**Large ribosomal subunit protein uL2A (RPL2A), Saccharomyces cerevisiae [P0CX45]**

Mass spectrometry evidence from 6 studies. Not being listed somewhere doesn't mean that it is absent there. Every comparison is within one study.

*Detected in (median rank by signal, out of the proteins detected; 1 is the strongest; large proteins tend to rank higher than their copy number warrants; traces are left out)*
• yeast bread (Triticum aestivum with Saccharomyces cerevisiae); rank 250 of 1400 (1 study)

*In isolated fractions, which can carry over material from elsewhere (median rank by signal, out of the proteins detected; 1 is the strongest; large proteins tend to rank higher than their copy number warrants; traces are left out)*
• cultured cells, carbonate-washed membranes; rank 8 of 2900 (1 study)
• cultured cells, crude membranes; rank 38 of 3500 (1 study)
• cultured cells, ER membranes, Rtn1 immunoisolation; rank 200 of 2300 (1 study)
• cultured cells, ER membranes, Elo3 immunoisolation; rank 210 of 2100 (1 study)

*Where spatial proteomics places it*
• ribosome; yeast cells

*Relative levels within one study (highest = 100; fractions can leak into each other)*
• fractions of cultured cells: carbonate-washed membranes 100, crude membranes 55, whole 26, ER membranes, Rtn1 immunoisolation 11

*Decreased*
• Saccharomyces cerevisiae chemostat cultures at dilution rate 0.2 per hour | nitrogen limitation (C/N 30) vs carbon limitation | 1.6x (n=2)
• Saccharomyces cerevisiae chemostat cultures at dilution rate 0.2 per hour | nitrogen limitation (C/N 50) vs carbon limitation | 2x (n=2)

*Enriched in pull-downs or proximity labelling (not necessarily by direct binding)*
• TAP pull-downs from Saccharomyces cerevisiae BY4741 cells grown in YPD | Prp43-TAP pull-down vs untagged control pull-down | 12x (n=4)

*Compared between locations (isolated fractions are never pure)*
• Saccharomyces cerevisiae cells expressing Elo3 bait grown in SCD complete medium | Elo3-isolated ER membranes vs whole cell lysate | 2.1x higher (n=3)
• Saccharomyces cerevisiae cells expressing Rtn1 bait grown in SCD complete medium | Rtn1-isolated ER membranes vs whole cell lysate | 2.5x higher (n=3)